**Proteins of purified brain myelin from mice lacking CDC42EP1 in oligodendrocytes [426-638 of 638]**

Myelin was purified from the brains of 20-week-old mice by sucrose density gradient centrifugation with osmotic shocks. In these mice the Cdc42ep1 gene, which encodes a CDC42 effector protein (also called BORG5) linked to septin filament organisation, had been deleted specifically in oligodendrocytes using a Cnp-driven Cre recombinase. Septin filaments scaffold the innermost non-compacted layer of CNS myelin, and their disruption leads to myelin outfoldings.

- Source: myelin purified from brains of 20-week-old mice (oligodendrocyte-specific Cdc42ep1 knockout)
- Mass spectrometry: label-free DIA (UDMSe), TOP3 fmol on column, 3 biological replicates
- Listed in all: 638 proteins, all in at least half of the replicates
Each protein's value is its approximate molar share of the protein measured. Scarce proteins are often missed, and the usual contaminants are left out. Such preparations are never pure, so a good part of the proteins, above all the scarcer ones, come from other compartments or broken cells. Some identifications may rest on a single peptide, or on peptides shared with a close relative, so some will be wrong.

gene	amount (%)	annotated_in
Dnajc5	0.031	cytoplasm and cytosol
Ap2m1	0.031	cell membrane and membrane
Bphl	0.031	mitochondrion
mt-Nd3	0.03	mitochondrion
Ndufs5	0.03	mitochondrion
Slc6a11	0.03	cell membrane
Atp5me	0.03	mitochondrion
Aspa	0.03	cytoplasm and nucleus
Lgi2	0.03	secreted
Gnb4	0.029	
Baiap2	0.029	cytoplasm and membrane
Pex5l	0.029	cytoplasm and membrane
Ppp1r14a	0.029	cytoplasm
Rtn1	0.029	endoplasmic reticulum and Golgi
Gpd1	0.028	cytoplasm
Napb	0.028	membrane
Gng5	0.028	cell membrane
Sft2d2	0.028	membrane
Dnm1l	0.028	cytoplasm and cytosol
Cat	0.028	peroxisome
Serpinb1a	0.027	secreted and cytoplasm
Apoo	0.027	mitochondrion and endoplasmic reticulum
Sccpdh	0.027	
Prkca	0.027	cytoplasm and cell membrane
Dpysl4	0.027	cytoplasm
Septin5	0.027	cytoplasm and cytoskeleton
Ctsd	0.027	lysosome and melanosome
Ndufb6	0.026	mitochondrion
Dnm2	0.026	cytoplasm and cytoskeleton
Stx4	0.026	cell membrane and cell projection
Ap2b1	0.026	cell membrane and membrane
H2bc4	0.026	nucleus and chromosome
Map1b	0.026	cytoplasm and cytoskeleton
Atp4a	0.025	apical cell membrane
Eef2	0.024	cytoplasm and nucleus
Gk	0.024	mitochondrion and nucleus
Asah1	0.024	lysosome and secreted
Uchl1	0.024	cytoplasm and endoplasmic reticulum
Ppp2r1a	0.024	cytoplasm and nucleus
Map2k1	0.024	cytoplasm and cytoskeleton
Pfn1	0.024	cytoplasm and cytoskeleton
Rab5b	0.024	cell membrane and early endosome membrane
Ndufb1	0.023	mitochondrion
Dctn2	0.023	cytoplasm and cytoskeleton
Ap2a1	0.023	cell membrane and membrane
Ntm	0.023	cell membrane
Ndufa7	0.023	mitochondrion
Ywhah	0.023	cytoplasm
Hsp90b1	0.023	endoplasmic reticulum and sarcoplasmic reticulum lumen
Mpp2	0.023	cell projection and dendrite
Atp1a4	0.023	cell membrane
Pgam1	0.023	
Napa	0.022	cell membrane
Srcin1	0.022	cytoplasm and cytoskeleton
Rab11a	0.022	cell membrane and endosome membrane
Cap1	0.022	cell membrane
Rab31	0.022	early endosome and Golgi
Tppp3	0.021	cytoplasm and cytoskeleton
Gstm5	0.021	cytoplasm
Tst	0.021	mitochondrion
Map6d1	0.021	Golgi and cytoplasm
Fah	0.021	
Ezr	0.021	apical cell membrane and cell projection
Cyrib	0.021	membrane and mitochondrion
Mgst3	0.021	mitochondrion
Amph	0.021	cytoplasmic vesicle and secretory vesicle
Pdia3	0.021	endoplasmic reticulum and melanosome
Nipsnap2	0.021	mitochondrion and cytoplasm
Rab35	0.021	cell membrane and membrane
Lancl2	0.02	nucleus and cytoplasm
Slc16a1	0.02	cell membrane and basolateral cell membrane
Hspa5	0.02	endoplasmic reticulum and melanosome
Tubb1	0.02	cytoplasm and cytoskeleton
Rab3c	0.02	cell membrane
Rab6b	0.02	Golgi and endoplasmic reticulum
Myl12b	0.02	
Mt-Cyb	0.02	mitochondrion
Dpysl3	0.02	cytoplasm and cell projection
Ap2a2	0.02	cell membrane and membrane
Add1	0.02	cytoplasm and cytoskeleton
Rras2	0.02	cell membrane and Golgi
Atp2a2	0.019	endoplasmic reticulum and sarcoplasmic reticulum membrane
Clec2l	0.019	membrane
Chchd3	0.019	mitochondrion and cytoplasm
Trim23	0.019	cytoplasm and endomembrane system
Gpd2	0.019	mitochondrion
Ywhag	0.019	cytoplasm and cytosol
Negr1	0.018	cell membrane
Krt7	0.018	
Mapk3	0.018	cytoplasm and nucleus
Krt20	0.018	
Dlg1	0.018	cell membrane and basolateral cell membrane
Fn3k	0.018	
Hprt1	0.017	cytoplasm
Lrrc57	0.017	membrane
Prrt2	0.017	cell membrane and presynaptic cell membrane
Actr3	0.017	cytoplasm and cytoskeleton
Apod	0.017	secreted
Gdap1	0.017	mitochondrion and cytoplasm
Gnai3	0.017	cytoplasm and cell membrane
Ndufa11	0.016	mitochondrion
Ap2s1	0.016	cell membrane and membrane
Phyhip	0.016	
Map2k4	0.016	cytoplasm and nucleus
Slc2a3	0.016	cell membrane and perikaryon
Mcts2	0.016	cytoplasm
Tmem65	0.015	cell membrane and mitochondrion
Tagln2	0.015	
Gng4	0.015	cell membrane
Ncald	0.015	
Ldha	0.015	cytoplasm
Vapb	0.015	endoplasmic reticulum
Rap2b	0.015	recycling endosome membrane
Fnbp1	0.015	cytoplasm and cytoskeleton
Camk2d	0.015	cell membrane and sarcolemma
Stxbp3	0.015	cytoplasm and cytosol
Pafah1b2	0.014	cytoplasm
Alb	0.014	secreted
Hpca	0.014	cytoplasm and cytosol
Samm50	0.014	mitochondrion and cytoplasm
Asrgl1	0.014	cytoplasm
Prkcb	0.014	cytoplasm and nucleus
Synj1	0.014	cytoplasm and perinuclear region
Rab21	0.014	endoplasmic reticulum and Golgi
Calr	0.014	endoplasmic reticulum and cytoplasm
Pals2	0.014	membrane
Hk2	0.014	mitochondrion and cytoplasm
Rab6a	0.014	Golgi and cytoplasmic vesicle
Myh14	0.013	
Gja1	0.013	cell membrane and cell junction
Park7	0.013	cell membrane and cytoplasm
Pfkp	0.013	cytoplasm
Hspe1	0.013	mitochondrion
Mapre3	0.013	cytoplasm and cytoskeleton
Folh1	0.013	cell membrane
Gstm6	0.013	cytoplasm
Chmp6	0.013	endomembrane system and endosome membrane
Sft2d1	0.012	membrane
Dhrs1	0.012	endoplasmic reticulum
Camk2g	0.012	sarcoplasmic reticulum membrane
Cdk5	0.012	nucleus and cytoplasm
Ehd4	0.012	early endosome membrane and recycling endosome membrane
Letm1	0.011	mitochondrion
Aldob	0.011	cytoplasm and cytosol
Atp6v1g2	0.011	melanosome and cytoplasmic vesicle
Gstm7	0.011	cytoplasm
Plcl1	0.011	cytoplasm
Arpc4	0.011	cytoplasm and cytoskeleton
Hibadh	0.011	mitochondrion
Myl6	0.011	
Actr2	0.011	cytoplasm and cytoskeleton
Hpcal1	0.011	membrane
Ppp2ca	0.011	cytoplasm and nucleus
Trap1	0.011	mitochondrion
Des	0.011	cytoplasm and myofibril
Hspa2	0.011	cytoplasm and cytoskeleton
Rufy3	0.011	cytoplasm and endomembrane system
Atp6v1h	0.011	cytoplasmic vesicle and clathrin-coated vesicle membrane
Lasp1	0.01	cytoplasm and cell cortex
C1qbp	0.01	mitochondrion and nucleus
Ube2m	0.0095	
Pip4k2b	0.0094	endoplasmic reticulum and cell membrane
Hdac11	0.0093	nucleus
Tf	0.0089	secreted
Dync1li2	0.0089	cytoplasm and cytoskeleton
Arpc3	0.0088	cytoplasm and cytoskeleton
Cct2	0.0088	cytoplasm
Sh3gl2	0.0086	cytoplasm and membrane
Ppp3ca	0.0086	cytoplasm and cell membrane
Rab8a	0.0085	cell membrane and Golgi
Vim	0.0085	cytoplasm and cytoskeleton
Atp2b4	0.0084	membrane and cell projection
Tspan15	0.0083	cell membrane and late endosome membrane
Efnb3	0.0078	membrane
Actr1b	0.0075	cytoplasm and cytoskeleton
Nmral1	0.0072	cytoplasm and perinuclear region
Gnaz	0.0071	membrane
Picalm	0.007	cell membrane and membrane
Ppp1cc	0.007	cytoplasm and nucleus
Fis1	0.0069	mitochondrion and peroxisome
Hspa1a	0.0068	cytoplasm and nucleus
Flot2	0.0067	cell membrane and membrane
Sfxn1	0.0067	mitochondrion
Napg	0.0066	membrane and Golgi
Ddah2	0.0066	cytoplasm and mitochondrion
Rab3d	0.0062	cell membrane
Atp6v1b1	0.0059	apical cell membrane and basolateral cell membrane
Pklr	0.0059	
Phyhipl	0.0058	
Fahd2a	0.0058	mitochondrion
Aldh1b1	0.0057	mitochondrion
Kcna6	0.0057	cell membrane
Fn3krp	0.0056	
Dync1i2	0.0055	cytoplasm and cytoskeleton
Capzb	0.0052	cytoplasm and cytoskeleton
Rab22a	0.0051	endosome membrane and cell membrane
Ahcyl2	0.0043	cytoplasm and microsome
Syt2	0.0043	cytoplasmic vesicle and secretory vesicle
Gna12	0.0042	cell membrane and lateral cell membrane
Eno3	0.0039	cytoplasm
Gapdhs	0.0037	cytoplasm
Krt8	0.0035	cytoplasm and nucleus
Aldh1a7	0.0034	cytoplasm
Hspa1l	0.0033	
Rab4a	0.0032	membrane and cytoplasm
Rab2b	0.0031	cell membrane and endoplasmic reticulum
Kcna4	0.0021	cell membrane and cell projection
Prdx4	0.0021	cytoplasm and endoplasmic reticulum
Ckmt2	0.0018	mitochondrion
Kcnab1	0.0018	cytoplasm and membrane
Septin10	0.0016	cytoplasm and cytoskeleton
Cpd	0.00095	cell membrane
Nwd1	0.0008	cytoplasm and cytosol